Propionic acid

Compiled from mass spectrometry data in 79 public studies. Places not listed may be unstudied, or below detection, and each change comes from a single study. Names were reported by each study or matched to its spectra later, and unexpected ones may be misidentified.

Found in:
• feces (Homo sapiens) | 9 studies
• feces (Mus musculus) | 7 studies
• blood serum (Homo sapiens) | 5 studies
• blood serum (Mus musculus) | 5 studies
• cecal contents (Mus musculus) | 5 studies
• feces (microbial community with Homo sapiens) | 5 studies
• liver (Mus musculus) | 4 studies
• blood plasma (Mus musculus) | 4 studies
• blood plasma (Homo sapiens) | 3 studies
• stool (Homo sapiens) | 2 studies
• CD8+ T cells (Mus musculus) | 2 studies
• bone marrow-derived macrophages (Mus musculus) | 2 studies
• feces (Rattus norvegicus) | 2 studies
• whole animal (Caenorhabditis elegans) | 1 study
• liver (Danio rerio) | 1 study
• cecum (Gallus gallus) | 1 study
• colon (Homo sapiens) | 1 study
• jejunum lumen (Homo sapiens) | 1 study
• thyroid (Homo sapiens) | 1 study
• esophageal mucosa (Homo sapiens) | 1 study
• BT-474 cells (Homo sapiens) | 1 study
• blood plasma (Macaca mulatta) | 1 study
• cecal contents (Mesocricetus auratus) | 1 study
• intestine (Mus musculus) | 1 study
• stool (Mus musculus) | 1 study
• feces (Mus musculus with Escherichia coli) | 1 study
• colon (Mus musculus) | 1 study
• kidney cortex (Mus musculus) | 1 study
• small intestine contents (Mus musculus) | 1 study
• skeletal muscle (Mus musculus) | 1 study
• soft tissue sarcoma (Mus musculus) | 1 study
• hippocampus (Mus musculus) | 1 study
• hypothalamus (Mus musculus) | 1 study
• medulla (Mus musculus) | 1 study
• midbrain (Mus musculus) | 1 study
• olfactory bulb (Mus musculus) | 1 study
• pons (Mus musculus) | 1 study
• thalamus (Mus musculus) | 1 study
• basal ganglia (Mus musculus) | 1 study
• peritoneal macrophages (Mus musculus) | 1 study
• cecum (Mus musculus) | 1 study
• cecum (Mus musculus with microbial community) | 1 study
• quadriceps muscle (Mus musculus) | 1 study
• brain (Mus musculus) | 1 study
• heart (Mus musculus) | 1 study
• feces (Mus musculus with Limosilactobacillus reuteri) | 1 study
• cerebral cortex (Mus musculus) | 1 study
• lung tumor-derived cell lines (Mus musculus) | 1 study
• T cells (Mus musculus) | 1 study
• cultured cells (Porphyromonas gingivalis) | 1 study
• cerebral cortex (Rattus norvegicus) | 1 study
• gut (microbial community with Mus musculus) | 1 study
• cecal contents (microbial community with Mus musculus) | 1 study
• feces (microbial community with Mus musculus) | 1 study

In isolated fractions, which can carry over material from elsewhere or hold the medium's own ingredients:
• BT-474 cells, culture medium (Homo sapiens) | 1 study
• culture medium (Homo sapiens) | 1 study
• cultured cells, culture medium (Veillonella parvula) | 1 study

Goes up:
• 0.05 µM rotenone vs untreated (24 h) — human BT-474 breast cancer cells — 1.9-fold (n=3)
• 0.1 µM rotenone vs untreated (24 h) — human BT-474 breast cancer cells — 2-fold (n=3)
• 1 µM rotenone vs untreated (24 h) — human BT-474 breast cancer cells — 1.9-fold (n=3)
• 2 µM rotenone vs untreated (24 h) — human BT-474 breast cancer cells — 1.9-fold (n=3)
• 5 µM rotenone vs untreated (24 h) — human BT-474 breast cancer cells — 1.8-fold (n=3)
• 1 µM Fasnall vs vehicle — human BT-474 breast cancer cells — 1.6-fold (n=3)
• 5 µM Fasnall vs vehicle — human BT-474 breast cancer cells — 2.3-fold (n=3)
• 10 µM Fasnall vs vehicle — human BT-474 breast cancer cells — 2.7-fold (n=3)
• 20 µM Fasnall vs vehicle — human BT-474 breast cancer cells — 2.9-fold (n=3)
• 40 µM Fasnall vs vehicle — human BT-474 breast cancer cells — 2.7-fold (n=3)
• 14SM colonization vs germ-free, both on fiber-free diet — cecal contents of BALB/c mice colonized with a 14-member synthetic human gut microbiota vs cecal contents of germ-free BALB/c mice — 48-fold (n=4)
• 14SM colonization vs germ-free, both on fiber-rich diet — cecal contents of BALB/c mice colonized with a 14-member synthetic human gut microbiota vs cecal contents of germ-free BALB/c mice — 47-fold (n=4)
• SCFA diet vs control diet — fecal pellets of mice — 3.3-fold (n=3)
• age 2 months vs birth — feces of infants and young children — 2.5-fold (n=40)
• age 6 months vs birth — feces of infants and young children — 2.1-fold (n=40)
• age 24 months vs birth — feces of infants and young children — 3.9-fold (n=40)
• 6 months vs 2.5 months of age — feces of infants and young children — 1.8-fold (n=194)
• daytime feeding vs night feeding, collected at ZT11 — liver of adult male C57BL/6 mice — 2.2-fold (n=3)

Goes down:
• epithelial ovarian cancer vs healthy — blood serum of adult women — 1.6-fold (n=20)
• ad libitum vs isocaloric feeding, both non-cachectic C26 — serum of adult male CD2F1 mice bearing C26 colon carcinoma tumors — 2.2-fold (n=10)
• C. difficile 630 infection vs mock infection, both after cefoperazone — cecal content of C57BL/6 mice — 100-fold (n=5)
• C. difficile VPI 10463 infection vs mock infection, both after cefoperazone — cecal content of C57BL/6 mice — 69-fold (n=5)
• germ-free vs conventionally raised, both given water — feces of mice — 18-fold (n=4)
• germ-free vs conventionally raised, both given CMC — feces of mice — 40-fold (n=4)
• germ-free vs conventionally raised, both given P80 — feces of mice — 27-fold (n=4)
• high-fat diet vs low-fat diet in wild-type mice — feces of female mice — 4.1-fold (n=8)
• high-fat diet vs low-fat diet in Pla2g10 knockout mice — feces of female mice — 3.3-fold (n=7)
• paclitaxel (24 h) vs untreated — human HCT-116 colorectal cancer cells — 1.6-fold (n=4)
• allogeneic bone marrow transplant vs naive — intestine of adult mice — 1.5-fold (n=4)
• fasting for 4 hours vs fed ad libitum — whole Caenorhabditis elegans worms — quantified only in fed (n=3)